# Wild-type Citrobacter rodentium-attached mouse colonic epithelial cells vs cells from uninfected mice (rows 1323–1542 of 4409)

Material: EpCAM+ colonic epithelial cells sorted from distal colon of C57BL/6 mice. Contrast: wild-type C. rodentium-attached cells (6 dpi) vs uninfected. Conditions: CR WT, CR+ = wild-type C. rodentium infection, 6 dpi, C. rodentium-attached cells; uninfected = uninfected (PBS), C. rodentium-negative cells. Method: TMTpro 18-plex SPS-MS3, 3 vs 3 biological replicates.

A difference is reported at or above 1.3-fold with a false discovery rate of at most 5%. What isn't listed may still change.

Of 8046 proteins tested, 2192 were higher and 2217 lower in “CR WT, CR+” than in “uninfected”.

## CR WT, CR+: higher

| gene name | protein id | protein name | matched species | fold | replicates agreeing |
| --- | --- | --- | --- | --- | --- |
| dacC | D2TQF6 | serine-type D-Ala-D-Ala carboxypeptidase | Citrobacter rodentium | 11× | 3/3 |
| ROD_18721 | D2TM50 | Putative signal transduction protein | Citrobacter rodentium | 11× | 3/3 |
| ubiD | D2TUZ2 | 3-octaprenyl-4-hydroxybenzoate carboxy-lyase | Citrobacter rodentium | 11× | 3/3 |
| ROD_06721 | D2TNH6 | PhoH-like protein | Citrobacter rodentium | 11× | 3/3 |
| ndk | D2TTE5 | Nucleoside diphosphate kinase | Citrobacter rodentium | 11× | 3/3 |
| uspF | D2TMQ1 | Universal stress protein f | Citrobacter rodentium | 11× | 3/3 |
| ppiB | D2TLX6 | Peptidyl-prolyl cis-trans isomerase | Citrobacter rodentium | 11× | 3/3 |
| argS | D2TMW5 | Arginine--tRNA ligase | Citrobacter rodentium | 11× | 3/3 |
| ROD_46291 | D2TP91 | Putative anti-sigma factor antagonist | Citrobacter rodentium | 11× | 3/3 |
| ROD_14951 | D2TID2 | Putative exported protein | Citrobacter rodentium | 11× | 3/3 |
| fdoG | D2TUA2 | Formate dehydrogenase-O, major subunit | Citrobacter rodentium | 11× | 3/3 |
| ROD_20371 | D2TNU5 | Putative membrane protein | Citrobacter rodentium | 11× | 3/3 |
| ruvA | D2TMV1 | Holliday junction ATP-dependent DNA helicase RuvA | Citrobacter rodentium | 11× | 3/3 |
| lapA | D2TL31 | Lipopolysaccharide assembly protein A | Citrobacter rodentium | 11× | 3/3 |
| argC | D2TTJ2 | N-acetyl-gamma-glutamyl-phosphate reductase | Citrobacter rodentium | 11× | 3/3 |
| ispH | D2TGK7 | 4-hydroxy-3-methylbut-2-enyl diphosphate reductase | Citrobacter rodentium | 11× | 3/3 |
| ROD_14501 | D2THL9 | Putative exported protein | Citrobacter rodentium | 11× | 3/3 |
| aroF | D2TUM6 | Phospho-2-dehydro-3-deoxyheptonate aldolase | Citrobacter rodentium | 11× | 3/3 |
| yihI | D2TUX5 | Der GTPase-activating protein YihI | Citrobacter rodentium | 11× | 3/3 |
| kdgR | D2TM45 | IclR-family transcriptional regulator | Citrobacter rodentium | 11× | 3/3 |
| rpsT | D2TGI6 | 30S ribosomal protein S20 | Citrobacter rodentium | 11× | 3/3 |
| ROD_12661 | D2TUH7 | tRNA_edit domain-containing protein | Citrobacter rodentium | 11× | 3/3 |
| xylB | D2TJU1 | Xylulose kinase | Citrobacter rodentium | 11× | 3/3 |
| ROD_11981 | D2TTW9 | Thioredoxin domain-containing protein | Citrobacter rodentium | 11× | 3/3 |
| espI | D2TJZ4 | T3SS effector protein NleA/EspI | Citrobacter rodentium | 11× | 3/3 |
| tyrB | D2TRT3 | Aminotransferase | Citrobacter rodentium | 11× | 3/3 |
| ompC | D2TSC9 | Outer membrane protein C | Citrobacter rodentium | 11× | 3/3 |
| aroB | D2TLP9 | 3-dehydroquinate synthase | Citrobacter rodentium | 11× | 3/3 |
| rpoE | D2TU31 | RNA polymerase sigma factor | Citrobacter rodentium | 11× | 3/3 |
| ROD_07101 | D2TNL5 | Type 2 GTP cyclohydrolase I | Citrobacter rodentium | 11× | 3/3 |
| ROD_12931 | D2TUK2 | Putative NAD(P)H nitroreductase | Citrobacter rodentium | 11× | 3/3 |
| pyrB | D2TNX7 | Aspartate carbamoyltransferase | Citrobacter rodentium | 11× | 3/3 |
| escD | D2TKE5 | T3SS structural protein EscD | Citrobacter rodentium | 11× | 3/3 |
| ROD_14451 | D2THL4 | Putative oxidoreductase | Citrobacter rodentium | 11× | 3/3 |
| metH | D2TSQ2 | Methionine synthase | Citrobacter rodentium | 11× | 3/3 |
| pepQ | D2TUY8 | Xaa-Pro dipeptidase | Citrobacter rodentium | 11× | 3/3 |
| ROD_30111 | D2TKH1 | T3SS component | Citrobacter rodentium | 11× | 3/3 |
| murE | D2TGE2 | UDP-N-acetylmuramoyl-L-alanyl-D-glutamate--2,6-diaminopimelate ligase | Citrobacter rodentium | 10× | 3/3 |
| ROD_16031 | D2TJF1 | Putative lipoprotein | Citrobacter rodentium | 10× | 3/3 |
| ettA | D2TTP5 | Energy-dependent translational throttle protein EttA | Citrobacter rodentium | 10× | 3/3 |
| tolC | D2TRN2 | Outer membrane protein TolC | Citrobacter rodentium | 10× | 3/3 |
| metE | D2TV04 | 5-methyltetrahydropteroyltriglutamate--homocysteine methyltransferase | Citrobacter rodentium | 10× | 3/3 |
| oxyR | D2TTI9 | Hydrogen peroxide-inducible regulon activator | Citrobacter rodentium | 10× | 3/3 |
| argT | D2THN0 | Lysine-arginine-ornithine-binding periplasmic protein | Citrobacter rodentium | 10× | 3/3 |
| gcvP | D2TS13 | Glycine dehydrogenase (decarboxylating) | Citrobacter rodentium | 10× | 3/3 |
| dapB | D2TGL8 | 4-hydroxy-tetrahydrodipicolinate reductase | Citrobacter rodentium | 10× | 3/3 |
| aroA | D2TS45 | 3-phosphoshikimate 1-carboxyvinyltransferase | Citrobacter rodentium | 10× | 3/3 |
| msbA | D2TS50 | Lipid A export ATP-binding/permease protein | Citrobacter rodentium | 10× | 3/3 |
| ROD_35991 | D2TRP9 | Putative exported protein | Citrobacter rodentium | 10× | 3/3 |
| atpB | D2THA0 | ATP synthase subunit a | Citrobacter rodentium | 10× | 3/3 |
| murA | D2TP93 | UDP-N-acetylglucosamine 1-carboxyvinyltransferase | Citrobacter rodentium | 10× | 3/3 |
| prc | D2TM48 | Tail-specific protease | Citrobacter rodentium | 10× | 3/3 |
| ROD_49511 | D2TSR9 | CopG family transcriptional regulator | Citrobacter rodentium | 10× | 3/3 |
| accB | D2TNC6 | Biotin carboxyl carrier protein of acetyl-CoA carboxylase | Citrobacter rodentium | 10× | 3/3 |
| murQ | D2TU17 | N-acetylmuramic acid 6-phosphate etherase | Citrobacter rodentium | 10× | 3/3 |
| raiA | D2TUL2 | Ribosome-associated inhibitor A | Citrobacter rodentium | 10× | 3/3 |
| moaB | D2TPJ1 | Molybdenum cofactor biosynthesis protein B | Citrobacter rodentium | 10× | 3/3 |
| asmA | D2TQL7 | Putative outer membrane assembly protein | Citrobacter rodentium | 10× | 3/3 |
| artJ | D2TR59 | Arginine ABC transporter, substrate-binding protein | Citrobacter rodentium | 10× | 3/3 |
| ROD_13261 | D2TGS6 | Putative sodium:dicarboxylate symporter | Citrobacter rodentium | 10× | 3/3 |
| pyrI | D2TNX6 | Aspartate carbamoyltransferase regulatory chain | Citrobacter rodentium | 10× | 3/3 |
| ROD_33381 | D2TNZ6 | AAA_15 domain-containing protein | Citrobacter rodentium | 10× | 3/3 |
| proC | D2TKX0 | Pyrroline-5-carboxylate reductase | Citrobacter rodentium | 10× | 3/3 |
| ftsY | D2TKU0 | Signal recognition particle receptor FtsY | Citrobacter rodentium | 10× | 3/3 |
| ltaE | D2TR69 | Low specificity L-threonine aldolase | Citrobacter rodentium | 9.9× | 3/3 |
| engA | D2TTD8 | GTPase Der | Citrobacter rodentium | 9.9× | 3/3 |
| aroP | D2TGP9 | Aromatic amino acid transport protein | Citrobacter rodentium | 9.9× | 3/3 |
| mdoH | D2TT56 | Glucans biosynthesis glucosyltransferase H | Citrobacter rodentium | 9.9× | 3/3 |
| aroC | D2THQ3 | Chorismate synthase | Citrobacter rodentium | 9.9× | 3/3 |
| gmhA | D2TJ01 | Phosphoheptose isomerase | Citrobacter rodentium | 9.9× | 3/3 |
| corC | D2TNH4 | Magnesium and cobalt efflux protein | Citrobacter rodentium | 9.9× | 3/3 |
| purT | D2TMT7 | Formate-dependent phosphoribosylglycinamide formyltransferase | Citrobacter rodentium | 9.9× | 3/3 |
| espG | D2TKD5 | T3SS effector protein EspG | Citrobacter rodentium | 9.8× | 3/3 |
| sseA | D2TTE7 | Sulfurtransferase | Citrobacter rodentium | 9.8× | 3/3 |
| lysS | D2TSR0 | Lysine--tRNA ligase | Citrobacter rodentium | 9.8× | 3/3 |
| gyrA | D2TSD3 | DNA gyrase subunit A | Citrobacter rodentium | 9.8× | 3/3 |
| purC | D2TTB1 | Phosphoribosylaminoimidazole-succinocarboxamide synthase | Citrobacter rodentium | 9.8× | 3/3 |
| coaBC | D2TIW2 | Coenzyme A biosynthesis bifunctional protein CoaBC | Citrobacter rodentium | 9.7× | 3/3 |
| ROD_32721 | D2TN49 | Putative transporter | Citrobacter rodentium | 9.7× | 3/3 |
| cysA | D2TSG0 | Sulphate ABC transporter, ATP-binding protein | Citrobacter rodentium | 9.7× | 3/3 |
| hemL | D2TI42 | Glutamate-1-semialdehyde 2,1-aminomutase | Citrobacter rodentium | 9.6× | 3/3 |
| tsx | D2TKZ8 | Nucleoside-specific channel-forming protein Tsx | Citrobacter rodentium | 9.6× | 3/3 |
| lysA | D2TJI4 | Diaminopimelate decarboxylase | Citrobacter rodentium | 9.6× | 3/3 |
| htpX | D2TM47 | Protease HtpX | Citrobacter rodentium | 9.6× | 3/3 |
| tamA | D2TN56 | Translocation and assembly module subunit TamA | Citrobacter rodentium | 9.5× | 3/3 |
| sra | D2TJA5 | Stationary-phase-induced ribosome-associated protein | Citrobacter rodentium | 9.5× | 3/3 |
| ROD_30121 | D2TKH2 | T3SS component | Citrobacter rodentium | 9.5× | 3/3 |
| rlmF | D2TQB9 | Ribosomal RNA large subunit methyltransferase F | Citrobacter rodentium | 9.5× | 2/2 |
| ygfZ | D2TS16 | tRNA-modifying protein YgfZ | Citrobacter rodentium | 9.5× | 3/3 |
| radA | D2TRZ8 | DNA repair protein RadA | Citrobacter rodentium | 9.4× | 3/3 |
| mtlA | D2TJS1 | PTS system mannitol-specific EIICBA component | Citrobacter rodentium | 9.4× | 3/3 |
| ROD_28351 | D2TIL4 | AMP nucleosidase | Citrobacter rodentium | 9.4× | 3/3 |
| mnmC | D2THP8 | tRNA 5-methylaminomethyl-2-thiouridine biosynthesis bifunctional protein MnmC | Citrobacter rodentium | 9.4× | 3/3 |
| add | D2THL5 | Adenosine deaminase | Citrobacter rodentium | 9.4× | 3/3 |
| ftnA | D2TN01 | Ferritin | Citrobacter rodentium | 9.4× | 3/3 |
| argE | D2TTJ3 | Acetylornithine deacetylase | Citrobacter rodentium | 9.3× | 3/3 |
| ROD_10271 | D2TS95 | Putative CoA-binding protein | Citrobacter rodentium | 9.2× | 3/3 |
| fre | D2TUZ1 | NAD(P)H-flavin reductase | Citrobacter rodentium | 9.2× | 3/3 |
| cydA | D2TPD4 | Cytochrome d ubiquinol oxidase subunit 1 | Citrobacter rodentium | 9.2× | 3/3 |
| dnaA | D2THC5 | Chromosomal replication initiator protein DnaA | Citrobacter rodentium | 9.2× | 3/3 |
| rluB | D2TL45 | Pseudouridine synthase | Citrobacter rodentium | 9.2× | 3/3 |
| ROD_27941 | D2THV4 | Putative aminotransferase | Citrobacter rodentium | 9.2× | 3/3 |
| rsuA | D2TS96 | Pseudouridine synthase | Citrobacter rodentium | 9.2× | 3/3 |
| asnS | D2TS67 | Asparagine--tRNA ligase | Citrobacter rodentium | 9.2× | 3/3 |
| cafA | D2TND5 | Ribonuclease G | Citrobacter rodentium | 9.1× | 3/3 |
| fhuE | D2TTT6 | TonB-dependent receptor for Fe(III)-coprogen Fe(III)-ferrioxamine B and Fe(III)-rhodotrulic acid | Citrobacter rodentium | 9.1× | 3/3 |
| ROD_18341 | D2TM12 | DUF1971 domain-containing protein | Citrobacter rodentium | 9.1× | 3/3 |
| ROD_24811 | D2TTZ2 | ABC transporter, substrate-binding protein | Citrobacter rodentium | 9.1× | 3/3 |
| rraA | D2TU55 | Regulator of ribonuclease activity A | Citrobacter rodentium | 9.1× | 3/3 |
| Osmr | O70458 | Oncostatin-M-specific receptor subunit beta | Mus musculus | 9× | 3/3 |

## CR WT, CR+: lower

| gene name | accession | fold | replicates agreeing |
| --- | --- | --- | --- |
| Aqp8 | P56404 | 2× | 3/3 |
| Naip1 | Q9QWK5 | 2× | 3/3 |
| Arhgap5 | P97393 | 2× | 3/3 |
| Tmem35a | Q9D328 | 2× | 3/3 |
| Irs2 | P81122 | 2× | 3/3 |
| Pank4 | Q80YV4 | 2× | 3/3 |
| Arhgdia | Q99PT1 | 2× | 3/3 |
| Gna13 | P27601 | 2× | 3/3 |
| Acat2 | Q8CAY6 | 2× | 3/3 |
| Tnpo2 | Q99LG2 | 2× | 3/3 |
| Hdac5 | Q9Z2V6 | 2× | 2/2 |
| Aak1 | Q3UHJ0 | 2× | 3/3 |
| Igbp1 | Q61249 | 2× | 3/3 |
| Aldh1b1 | Q9CZS1 | 2× | 3/3 |
| Xpr1 | Q9Z0U0 | 2× | 3/3 |
| Gnpnat1 | Q9JK38 | 2× | 3/3 |
| Slc25a46 | Q9CQS4 | 2× | 3/3 |
| Vps4a | Q8VEJ9 | 2× | 3/3 |
| Reep6 | Q9JM62 | 2× | 3/3 |
| Kctd12 | Q6WVG3 | 2× | 3/3 |
| Hadh | Q61425 | 2× | 3/3 |
| Thnsl1 | Q8BH55 | 2× | 3/3 |
| Mat2b | Q99LB6 | 2× | 3/3 |
| Cpt1a | P97742 | 2× | 3/3 |
| Mgst3 | Q9CPU4 | 2× | 3/3 |
| Chmp1b1 | Q99LU0 | 2× | 3/3 |
| Lancl2 | Q9JJK2 | 2× | 3/3 |
| Osbpl1a | Q91XL9 | 2× | 3/3 |
| Plgrkt | Q9D3P8 | 2× | 3/3 |
| Gfpt1 | P47856 | 2× | 3/3 |
| Pacsin2 | Q9WVE8 | 2× | 3/3 |
| Clca1 | Q9D7Z6 | 2× | 3/3 |
| Hsph1 | Q61699 | 2× | 3/3 |
| Mri1 | Q9CQT1 | 2× | 3/3 |
| Rock2 | P70336 | 2× | 3/3 |
| Mtnd5 | P03921 | 2× | 3/3 |
| Vps37c | Q8R105 | 2× | 3/3 |
| Ppp1r7 | Q3UM45 | 2× | 3/3 |
| Uba3 | Q8C878 | 2× | 3/3 |
| Ivd | Q9JHI5 | 2× | 3/3 |
| Braf | P28028 | 2× | 3/3 |
| Dnpep | Q9Z2W0 | 2× | 3/3 |
| Gls | D3Z7P3 | 2× | 3/3 |
| Acadvl | P50544 | 2× | 3/3 |
| Ranbp3 | Q9CT10 | 2× | 3/3 |
| Commd7 | Q8BG94 | 2× | 3/3 |
| Thap4 | Q6P3Z3 | 2× | 3/3 |
| Acsf2 | Q8VCW8 | 2× | 3/3 |
| Tpd52 | Q62393 | 2× | 3/3 |
| Prxl2b | Q9DB60 | 2× | 3/3 |
| Anxa3 | O35639 | 2× | 3/3 |
| Nedd8 | P29595 | 2× | 3/3 |
| Yars1 | Q91WQ3 | 2× | 3/3 |
| Lrrc1 | Q80VQ1 | 2× | 3/3 |
| Leng9 | Q8BTN6 | 2× | 3/3 |
| Niban2 | Q8R1F1 | 2× | 3/3 |
| Ecpas | Q6PDI5 | 2× | 3/3 |
| Gpt2 | Q8BGT5 | 2× | 3/3 |
| Hexb | P20060 | 2× | 3/3 |
| L2hgdh | Q91YP0 | 2× | 3/3 |
| Glod4 | Q9CPV4 | 2× | 3/3 |
| Tmem171 | Q4KL18 | 2× | 3/3 |
| Pcsk1n | Q9QXV0 | 2× | 3/3 |
| Wipi2 | Q80W47 | 2× | 3/3 |
| Rin1 | Q921Q7 | 2× | 3/3 |
| Gtpbp2 | Q3UJK4 | 2× | 3/3 |
| Itpr2 | Q9Z329 | 2× | 3/3 |
| Syk | P48025 | 2× | 3/3 |
| Slc25a11 | Q9CR62 | 2× | 3/3 |
| Cfl1 | P18760 | 2× | 3/3 |
| Slc12a6 | Q924N4 | 2× | 3/3 |
| Tmem177 | Q8BPE4 | 2× | 3/3 |
| Ppp2r5a | Q6PD03 | 2× | 3/3 |
| Acad8 | Q9D7B6 | 2× | 3/3 |
| Eif4a1 | P60843 | 2× | 3/3 |
| Ppp2r2a | Q6P1F6 | 2× | 3/3 |
| Tagln2 | Q9WVA4 | 2× | 3/3 |
| Q3TTL0 | Q3TTL0 | 2× | 3/3 |
| Polb | Q8K409 | 2× | 3/3 |
| Narf | Q9CYQ7 | 2× | 3/3 |
| Cdk16 | Q04735 | 2× | 3/3 |
| Pea15 | Q62048 | 2× | 3/3 |
| Kctd21 | Q3URF8 | 2× | 3/3 |
| Aldh4a1 | Q8CHT0 | 2× | 3/3 |
| Ywhae | P62259 | 2× | 3/3 |
| Aldh1l1 | Q8R0Y6 | 2× | 3/3 |
| Smad2 | Q62432 | 2× | 3/3 |
| Hbp1 | Q8R316 | 2× | 3/3 |
| Crat | P47934 | 2× | 3/3 |
| Hint2 | Q9D0S9 | 1.9× | 3/3 |
| Add1 | Q9QYC0 | 1.9× | 3/3 |
| Ica1 | P97411 | 1.9× | 3/3 |
| Dpp3 | Q99KK7 | 1.9× | 3/3 |
| Elavl1 | P70372 | 1.9× | 3/3 |
| Rmnd1 | Q8CI78 | 1.9× | 3/3 |
| Acads | Q07417 | 1.9× | 3/3 |
| Map3k2 | Q61083 | 1.9× | 3/3 |
| Pfas | Q5SUR0 | 1.9× | 3/3 |
| Hsd17b8 | P50171 | 1.9× | 3/3 |
| Trim36 | Q80WG7 | 1.9× | 3/3 |
| Nae1 | Q8VBW6 | 1.9× | 3/3 |
| Rras | P10833 | 1.9× | 3/3 |
| Card19 | Q9D1I2 | 1.9× | 3/3 |
| Nudt17 | Q9CWD3 | 1.9× | 3/3 |
| Vps26b | Q8C0E2 | 1.9× | 3/3 |
| Grb2 | Q60631 | 1.9× | 3/3 |
| Cert1 | Q9EQG9 | 1.9× | 3/3 |
| Hibch | Q8QZS1 | 1.9× | 3/3 |
| Smurf2 | A2A5Z6 | 1.9× | 3/3 |
| Prep | Q9QUR6 | 1.9× | 3/3 |